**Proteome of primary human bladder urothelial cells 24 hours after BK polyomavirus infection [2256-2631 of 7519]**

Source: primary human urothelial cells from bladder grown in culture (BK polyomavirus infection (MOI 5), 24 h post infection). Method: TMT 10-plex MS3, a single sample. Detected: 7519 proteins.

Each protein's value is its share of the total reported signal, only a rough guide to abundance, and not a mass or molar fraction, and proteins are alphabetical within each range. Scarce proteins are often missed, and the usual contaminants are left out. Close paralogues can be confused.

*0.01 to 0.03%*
- Alanyl-tRNA editing protein Aarsd1 (AARSD1)
- Abl interactor 2 (ABI2)
- Acyl-CoA dehydrogenase family member 11 (ACAD11)
- Acireductone dioxygenase (ADI1)
- Adipogenesis regulatory factor (ADIRF)
- Proteasomal ubiquitin receptor ADRM1 (ADRM1)
- S-adenosylhomocysteine hydrolase-like protein 1 (AHCYL1)
- AH receptor-interacting protein (AIP)
- A-kinase anchor protein 8 (AKAP8)
- Aldehyde dehydrogenase 1A1 (ALDH1A1)
- Methylmalonate-semialdehyde/malonate-semialdehyde dehydrogenase [acylating], mitochondrial (ALDH6A1)
- Arf-GAP with Rho-GAP domain, ANK repeat and PH domain-containing protein 1 (ARAP1)
- ADP-ribosylation factor 4 (ARF4)
- ADP-ribosylation factor GTPase-activating protein 1 (ARFGAP1)
- Rho GTPase-activating protein 12 (ARHGAP12)
- Rho guanine nucleotide exchange factor 28 (ARHGEF28)
- AT-rich interactive domain-containing protein 1B (ARID1B)
- Acid ceramidase (ASAH1)
- Probable bifunctional dTTP/UTP pyrophosphatase/methyltransferase protein (ASMTL)
- Probable phospholipid-transporting ATPase IH (ATP11A)
- Sodium/potassium-transporting ATPase subunit beta-1 (ATP1B1)
- V-type proton ATPase subunit d 1 (ATP6V0D1)
- V-type proton ATPase subunit D (ATP6V1D)
- V-type proton ATPase subunit E 1 (ATP6V1E1)
- V-type proton ATPase subunit H (ATP6V1H)
- Apoptosis regulator BAX (BAX)
- Bromodomain adjacent to zinc finger domain protein 2A (BAZ2A)
- Branched-chain-amino-acid aminotransferase, cytosolic (BCAT1)
- BRCA2 and CDKN1A-interacting protein (BCCIP)
- Bone morphogenetic protein 1 (BMP1)
- Golgi-resident adenosine 3',5'-bisphosphate 3'-phosphatase (BPNT2)
- Ribosome biogenesis protein BRX1 homolog (BRIX1)
- Basigin (BSG)
- TATA-binding protein-associated factor 172 (BTAF1)
- Bystin (BYSL)
- UPF0505 protein C16orf62 (C16orf62)
- Calcium-binding and coiled-coil domain-containing protein 1 (CALCOCO1)
- Calcium/calmodulin-dependent protein kinase type II subunit delta (CAMK2D)
- Calcium/calmodulin-dependent protein kinase type II subunit gamma (CAMK2G)
- Calmodulin-regulated spectrin-associated protein 3 (CAMSAP3)
- F-actin-capping protein subunit alpha-2 (CAPZA2)
- Chromobox protein homolog 1 (CBX1)
- Coiled-coil and C2 domain-containing protein 1B (CC2D1B)
- Coiled-coil domain-containing protein 124 (CCDC124)
- Coiled-coil domain-containing protein 50 (CCDC50)
- Coiled-coil domain-containing protein 86 (CCDC86)
- Girdin (CCDC88A)
- Coiled-coil domain-containing protein 91 (CCDC91)
- Coiled-coil domain-containing protein 93 (CCDC93)
- Membrane cofactor protein (CD46)
- Hsp90 co-chaperone Cdc37-like 1 (CDC37L1)
- Pre-mRNA-processing factor 17 (CDC40)
- Cell division control protein 42 homolog (CDC42)
- Parafibromin (CDC73)
- Chromodomain Y-like protein (CDYL)
- Chromodomain-helicase-DNA-binding protein 3 (CHD3)
- Rab proteins geranylgeranyltransferase component A 2 (CHML)
- Chloride intracellular channel protein 3 (CLIC3)
- Clathrin interactor 1 (CLINT1)
- CAP-Gly domain-containing linker protein 2 (CLIP2)
- Calmin (CLMN)
- Cap-specific mRNA (nucleoside-2'-O-)-methyltransferase 1 (CMTR1)
- Protein canopy homolog 2 (CNPY2)
- Carnitine O-acetyltransferase (CRAT)
- Crystallin beta-gamma domain containing 2 (CRYBG2)
- Tyrosine-protein kinase CSK (CSK)
- Casein kinase II subunit alpha (CSNK2A1)
- Casein kinase II subunit alpha' (CSNK2A2)
- Catenin alpha-2 (CTNNA2)
- CTTNBP2 N-terminal-like protein (CTTNBP2NL)
- Spliceosome-associated protein CWC15 homolog (CWC15)
- NADH-cytochrome b5 reductase 3 (CYB5R3)
- Cytochrome b5 reductase 4 (CYB5R4)
- DNA damage-binding protein 2 (DDB2)
- ATP-dependent RNA helicase DDX55 (DDX55)
- Diacylglycerol kinase eta (DGKH)
- Dynein axonemal assembly factor 10 (DNAAF10)
- DnaJ homolog subfamily C member 2 (DNAJC2)
- Dedicator of cytokinesis protein 9 (DOCK9)
- Dr1-associated corepressor (DRAP1)
- tRNA-dihydrouridine(20) synthase [NAD(P)+]-like (DUS2)
- Deoxyuridine 5'-triphosphate nucleotidohydrolase, mitochondrial (DUT)
- Selenocysteine-specific elongation factor (EEFSEC)
- Eukaryotic translation initiation factor 3 subunit K (EIF3K)
- Elongin-A (ELOA)
- ER membrane protein complex subunit 3 (EMC3)
- Mitochondrial enolase superfamily member 1 (ENOSF1)
- Protein 4.1 (EPB41)
- Epoxide hydrolase 1 (EPHX1)
- Epidermal growth factor receptor kinase substrate 8-like protein 1 (EPS8L1)
- GTPase Era, mitochondrial (ERAL1)
- Epithelial splicing regulatory protein 2 (ESRP2)
- Serine protease FAM111B (FAM111B)
- Protein FAM83F (FAM83F)
- Ferrochelatase, mitochondrial (FECH)
- Pre-mRNA 3'-end-processing factor FIP1 (FIP1L1)
- Folliculin-interacting protein 1 (FNIP1)
- FERM domain-containing protein 8 (FRMD8)
- Alpha-ketoglutarate-dependent dioxygenase FTO (FTO)
- H/ACA ribonucleoprotein complex subunit 1 (GAR1)
- Glycolipid transfer protein (GLTP)
- Glutamine synthetase (GLUL)
- Guanine nucleotide-binding protein-like 1 (GNL1)
- Dihydroxyacetone phosphate acyltransferase (GNPAT)
- Golgi reassembly-stacking protein 2 (GORASP2)
- Retinoic acid-induced protein 3 (GPRC5A)
- Glutathione peroxidase 1 (GPX1)
- Grainyhead-like protein 2 homolog (GRHL2)
- Progranulin (GRN)
- Glycogen synthase kinase-3 alpha (GSK3A)
- General transcription factor 3C polypeptide 2 (GTF3C2)
- GTP-binding protein 1 (GTPBP1)
- GTP-binding protein 10 (GTPBP10)
- Probable E3 ubiquitin-protein ligase HERC1 (HERC1)
- High mobility group protein B3 (HMGB3)
- Hydroxymethylglutaryl-CoA lyase, mitochondrial (HMGCL)
- Protein Hook homolog 1 (HOOK1)
- Very-long-chain 3-oxoacyl-CoA reductase (HSD17B12)
- Isocitrate dehydrogenase [NAD] subunit alpha, mitochondrial (IDH3A)
- Intraflagellar transport protein 81 homolog (IFT81)
- Insulin-like growth factor 1 receptor (IGF1R)
- Protein Red (IK)
- Inhibitor of nuclear factor kappa-B kinase subunit beta (IKBKB)
- NF-kappa-B essential modulator (IKBKG)
- Interleukin-1 receptor accessory protein (IL1RAP)
- Integrator complex subunit 9 (INTS9)
- Importin-11 (IPO11)
- Importin-4 (IPO4)
- Importin-9 (IPO9)
- Probable E3 ubiquitin-protein ligase IRF2BPL (IRF2BPL)
- Integrin alpha-3 (ITGA3)
- Isovaleryl-CoA dehydrogenase, mitochondrial (IVD)
- Lysine-specific demethylase 3A (KDM3A)
- Kinesin-like protein KIFC1 (KIFC1)
- Importin subunit alpha-1 (KPNA2)
- Kynurenine--oxoglutarate transaminase 3 (KYAT3)
- Serine beta-lactamase-like protein LACTB, mitochondrial (LACTB)
- Laminin subunit alpha-2 (LAMA2)
- Leukocyte receptor cluster member 8 (LENG8)
- Galectin-3-binding protein (LGALS3BP)
- Endothelial lipase (LIPG)
- Phosphatidate phosphatase LPIN1 (LPIN1)
- Leucine-rich repeat-containing protein 40 (LRRC40)
- Volume-regulated anion channel subunit LRRC8A (LRRC8A)
- Leucine-rich repeat and WD repeat-containing protein 1 (LRWD1)
- Putative RNA-binding protein Luc7-like 1 (LUC7L)
- Cell growth-regulating nucleolar protein (LYAR)
- Tyrosine-protein kinase Lyn (LYN)
- Macoilin (MACO1)
- Lysosomal alpha-mannosidase (MAN2B1)
- Mitogen-activated protein kinase kinase kinase 7 (MAP3K7)
- Mitogen-activated protein kinase kinase kinase kinase 3 (MAP4K3)
- Mitogen-activated protein kinase kinase kinase kinase 5 (MAP4K5)
- Mitogen-activated protein kinase 14 (MAPK14)
- Mitogen-activated protein kinase 3 (MAPK3)
- MAP kinase-activated protein kinase 2 (MAPKAPK2)
- Microtubule-associated protein RP/EB family member 2 (MAPRE2)
- Methionine adenosyltransferase 2 subunit beta (MAT2B)
- Methylcrotonoyl-CoA carboxylase beta chain, mitochondrial (MCCC2)
- Mediator of RNA polymerase II transcription subunit 15 (MED15)
- Mediator of RNA polymerase II transcription subunit 24 (MED24)
- 7SK snRNA methylphosphate capping enzyme (MEPCE)
- Methyltransferase-like 26 (METTL26)
- MAX gene-associated protein (MGA)
- Muskelin (MKLN1)
- E3 ubiquitin-protein ligase makorin-2 (MKRN2)
- Malectin (MLEC)
- DNA mismatch repair protein Mlh1 (MLH1)
- Adenylyltransferase and sulfurtransferase MOCS3 (MOCS3)
- M-phase phosphoprotein 8 (MPHOSPH8)
- Large ribosomal subunit protein uL15m (MRPL15)
- Large ribosomal subunit protein mL39 (MRPL39)
- Large ribosomal subunit protein mL46 (MRPL46)
- Large ribosomal subunit protein uL29m (MRPL47)
- Small ribosomal subunit protein uS15m (MRPS15)
- Small ribosomal subunit protein mS40 (MRPS18B)
- Small ribosomal subunit protein mS26 (MRPS26)
- Small ribosomal subunit protein mS27 (MRPS27)
- Large ribosomal subunit protein mL65 (MRPS30)
- Small ribosomal subunit protein mS35 (MRPS35)
- Small ribosomal subunit protein uS5m (MRPS5)
- Macrophage-stimulating protein receptor (MST1R)
- Translation initiation factor IF-3, mitochondrial (MTIF3)
- c-Myc-binding protein (MYCBP)
- Unconventional myosin-XIX (MYO19)
- Myoferlin (MYOF)
- NEDD4-binding protein 1 (N4BP1)
- N-alpha-acetyltransferase 25, NatB auxiliary subunit (NAA25)
- NEDD8-activating enzyme E1 regulatory subunit (NAE1)
- Nuclear cap-binding protein subunit 2 (NCBP2)
- Neuronal calcium sensor 1 (NCS1)
- Kinetochore protein NDC80 homolog (NDC80)
- Bifunctional heparan sulfate N-deacetylase/N-sulfotransferase 1 (NDST1)
- NADH dehydrogenase [ubiquinone] 1 alpha subcomplex subunit 5 (NDUFA5)
- Nebulin (NEB)
- E3 ubiquitin-protein ligase NEDD4-like (NEDD4L)
- Magnesium-dependent phosphatase 1 (NEDD8-MDP1)
- Negative elongation factor E (NELFE)
- Cysteine desulfurase (NFS1)
- MKI67 FHA domain-interacting nucleolar phosphoprotein (NIFK)
- Nipped-B-like protein (NIPBL)
- Protein NipSnap homolog 1 (NIPSNAP1)
- Nicotinamide/nicotinic acid mononucleotide adenylyltransferase 1 (NMNAT1)
- RNA-binding protein NOB1 (NOB1)
- NPC intracellular cholesterol transporter 2 (NPC2)
- Histone-lysine N-methyltransferase NSD2 (NSD2)
- Nuclear speckle splicing regulatory protein 1 (NSRP1)
- 28S rRNA (cytosine-C(5))-methyltransferase (NSUN5)
- Cytosolic purine 5'-nucleotidase (NT5C2)
- 5'-nucleotidase domain-containing protein 1 (NT5DC1)
- Ornithine aminotransferase, mitochondrial (OAT)
- ORC ubiquitin ligase 1 (OBI1)
- Protein odr-4 homolog (ODR4)
- Oxysterol-binding protein-related protein 11 (OSBPL11)
- Protein kinase C and casein kinase substrate in neurons protein 3 (PACSIN3)
- Protein PALS2 (PALS2)
- Peptidyl-glycine alpha-amidating monooxygenase (PAM)
- Protein mono-ADP-ribosyltransferase PARP12 (PARP12)
- Protein mono-ADP-ribosyltransferase PARP9 (PARP9)
- Propionyl-CoA carboxylase alpha chain, mitochondrial (PCCA)
- Pre-mRNA cleavage complex 2 protein Pcf11 (PCF11)
- Pericentrin (PCNT)
- Proprotein convertase subtilisin/kexin type 9 (PCSK9)
- 28 kDa heat- and acid-stable phosphoprotein (PDAP1)
- Proline-, glutamic acid- and leucine-rich protein 1 (PELP1)
- Peroxisomal ATPase PEX1 (PEX1)
- Peroxisomal biogenesis factor 19 (PEX19)
- Profilin-2 (PFN2)
- Geranylgeranyl transferase type-1 subunit beta (PGGT1B)
- PHD finger protein 6 (PHF6)
- PH-interacting protein (PHIP)
- Phosphorylase b kinase regulatory subunit beta (PHKB)
- 14 kDa phosphohistidine phosphatase (PHPT1)
- Phosphatidylinositol 3-kinase regulatory subunit alpha (PIK3R1)
- PIN2/TERF1-interacting telomerase inhibitor 1 (PINX1)
- Phosphatidylinositol transfer protein alpha isoform (PITPNA)
- Plakophilin-4 (PKP4)
- Pleckstrin homology domain-containing family A member 2 (PLEKHA2)
- Pleckstrin homology domain-containing family G member 3 (PLEKHG3)
- Serine/threonine-protein kinase PLK1 (PLK1)
- Procollagen-lysine,2-oxoglutarate 5-dioxygenase 1 (PLOD1)
- PMS1 protein homolog 1 (PMS1)
- RNA-binding protein PNO1 (PNO1)
- Protein O-glucosyltransferase 1 (POGLUT1)
- DNA-directed RNA polymerase I subunit RPA34 (POLR1G)
- Suppressor of SWI4 1 homolog (PPAN)
- Protein phosphatase 1G (PPM1G)
- Protein phosphatase 1 regulatory subunit 21 (PPP1R21)
- Serine/threonine-protein phosphatase 6 catalytic subunit (PPP6C)
- Peptidylprolyl isomerase domain and WD repeat-containing protein 1 (PPWD1)
- Peroxiredoxin-2 (PRDX2)
- Protein kinase C theta type (PRKCQ)
- Protein kinase C zeta type (PRKCZ)
- Mitochondrial ribonuclease P catalytic subunit (PRORP)
- Ribose-phosphate pyrophosphokinase 1 (PRPS1)
- Phosphoribosyl pyrophosphate synthase-associated protein 1 (PRPSAP1)
- Prostate stem cell antigen (PSCA)
- PC4 and SFRS1-interacting protein (PSIP1)
- Proteasome subunit beta type-8 (PSMB8)
- 26S proteasome non-ATPase regulatory subunit 10 (PSMD10)
- 26S proteasome non-ATPase regulatory subunit 8 (PSMD8)
- 26S proteasome non-ATPase regulatory subunit 9 (PSMD9)
- Proteasome assembly chaperone 1 (PSMG1)
- Transcriptional activator protein Pur-alpha (PURA)
- Periodic tryptophan protein 2 homolog (PWP2)
- Apoptosis-associated speck-like protein containing a CARD (PYCARD)
- Ras-related protein Rab-13 (RAB13)
- Ras-related protein Rab-1B (RAB1B)
- Rab GTPase-binding effector protein 2 (RABEP2)
- Rab-like protein 6 (RABL6)
- UV excision repair protein RAD23 homolog A (RAD23A)
- RalA-binding protein 1 (RALBP1)
- Ras GTPase-activating protein 1 (RASA1)
- Retinoblastoma-binding protein 5 (RBBP5)
- Splicing factor 45 (RBM17)
- RNA-binding protein 33 (RBM33)
- Reticulocalbin-1 (RCN1)
- RNA exonuclease 4 (REXO4)
- Serine/threonine-protein kinase RIO3 (RIOK3)
- Zinc finger protein Rlf (RLF)
- Regulator of microtubule dynamics protein 1 (RMDN1)
- Replication protein A 14 kDa subunit (RPA3)
- RNA 3'-terminal phosphate cyclase (RTCA)
- Septin-11 (SEPTIN11)
- Septin-8 (SEPTIN8)
- Serpin B13 (SERPINB13)
- Histone-lysine N-methyltransferase SETD2 (SETD2)
- Histone-lysine N-methyltransferase SETDB1 (SETDB1)
- Sideroflexin-1 (SFXN1)
- SH3 domain-binding glutamic acid-rich-like protein 3 (SH3BGRL3)
- SHC-transforming protein 1 (SHC1)
- Signal-induced proliferation-associated 1-like protein 3 (SIPA1L3)
- Solute carrier family 12 member 2 (SLC12A2)
- Sodium-dependent phosphate transporter 2 (SLC20A2)
- Long-chain fatty acid transport protein 1 (SLC27A1)
- Sodium-coupled neutral amino acid transporter 1 (SLC38A1)
- Sodium/hydrogen exchanger 1 (SLC9A1)
- Structural maintenance of chromosomes protein 5 (SMC5)
- U5 small nuclear ribonucleoprotein 40 kDa protein (SNRNP40)
- Putative small nuclear ribonucleoprotein G-like protein 15 (SNRPGP15)
- Sorting nexin-3 (SNX3)
- Sorting nexin-4 (SNX4)
- Superoxide dismutase [Cu-Zn] (SOD1)
- Msx2-interacting protein (SPEN)
- Kunitz-type protease inhibitor 1 (SPINT1)
- Spectrin beta chain, non-erythrocytic 4 (SPTBN4)
- Serine palmitoyltransferase 1 (SPTLC1)
- Serine palmitoyltransferase 2 (SPTLC2)
- Serum response factor-binding protein 1 (SRFBP1)
- Serine/arginine-rich splicing factor 11 (SRSF11)
- Serine/arginine-rich splicing factor 3 (SRSF3)
- Suppressor of tumorigenicity 14 protein (ST14)
- Signal transducer and activator of transcription 2 (STAT2)
- Stathmin (STMN1)
- Stonin-2 (STON2)
- Striatin-interacting protein 1 (STRIP1)
- Syntaxin-7 (STX7)
- Syntaxin-binding protein 1 (STXBP1)
- Polycomb protein SUZ12 (SUZ12)
- Synapse-associated protein 1 (SYAP1)
- Synergin gamma (SYNRG)
- Transforming acidic coiled-coil-containing protein 3 (TACC3)
- Serine/threonine-protein kinase TAO2 (TAOK2)
- Putative deoxyribonuclease TATDN1 (TATDN1)
- Tax1-binding protein 1 (TAX1BP1)
- TBC1 domain family member 10A (TBC1D10A)
- TBC1 domain family member 2B (TBC1D2B)
- TBC1 domain family member 8B (TBC1D8B)
- TRPM8 channel-associated factor 1 (TCAF1)
- Transcription factor 20 (TCF20)
- Very-long-chain enoyl-CoA reductase (TECR)
- THO complex subunit 5 (THOC5)
- tRNA (guanine(6)-N(2))-methyltransferase THUMP3 (THUMPD3)
- Transmembrane protein 263 (TMEM263)
- Thioredoxin-related transmembrane protein 1 (TMX1)
- Thioredoxin-related transmembrane protein 2 (TMX2)
- Tumor necrosis factor receptor superfamily member 10A (TNFRSF10A)
- Mitochondrial import receptor subunit TOM40 homolog (TOMM40)
- DNA topoisomerase 2-binding protein 1 (TOPBP1)
- Torsin-1A-interacting protein 2 (TOR1AIP2)
- Torsin-1B (TOR1B)
- Transformer-2 protein homolog beta (TRA2B)
- tRNA (uracil-5-)-methyltransferase homolog A (TRMT2A)
- tRNA (adenine(58)-N(1))-methyltransferase non-catalytic subunit TRM6 (TRMT6)
- Tetraspanin-31 (TSPAN31)
- Tubulin beta-2B chain (TUBB2B)
- Gamma-tubulin complex component 3 (TUBGCP3)
- Thioredoxin reductase 2, mitochondrial (TXNRD2)
- Ubiquitin-like modifier-activating enzyme 5 (UBA5)
- NEDD8-conjugating enzyme Ubc12 (UBE2M)
- E3 ubiquitin-protein ligase UBR2 (UBR2)
- Ubiquitin carboxyl-terminal hydrolase isozyme L5 (UCHL5)
- E3 ubiquitin-protein ligase UHRF1 (UHRF1)
- Regulator of nonsense transcripts 3B (UPF3B)
- Ubiquitin carboxyl-terminal hydrolase 19 (USP19)
- Ubiquitin carboxyl-terminal hydrolase 39 (USP39)
- Transcription cofactor vestigial-like protein 4 (VGLL4)
- Protein virilizer homolog (VIRMA)
- Vacuolar protein sorting-associated protein 26A (VPS26A)
- Vacuolar protein sorting-associated protein 29 (VPS29)
- Vacuolar protein sorting-associated protein 33A (VPS33A)
- Vacuolar protein sorting-associated protein 33B (VPS33B)
- Vam6/Vps39-like protein (VPS39)
- Vacuolar protein sorting-associated protein 4A (VPS4A)
- Syndetin (VPS50)
- Actin-binding protein WASF2 (WASF2)
- Ribosome biogenesis protein WDR12 (WDR12)
- WD repeat-containing protein 82 (WDR82)
- WAS/WASL-interacting protein family member 2 (WIPF2)
- Pre-mRNA-splicing factor SYF1 (XAB2)
- ATP-dependent zinc metalloprotease YME1L1 (YME1L1)
- Zinc finger and BTB domain-containing protein 11 (ZBTB11)
- Palmitoyltransferase ZDHHC13 (ZDHHC13)
- Zinc finger homeobox protein 3 (ZFHX3)
- Zinc finger MYM-type protein 2 (ZMYM2)
- Zinc finger protein 462 (ZNF462)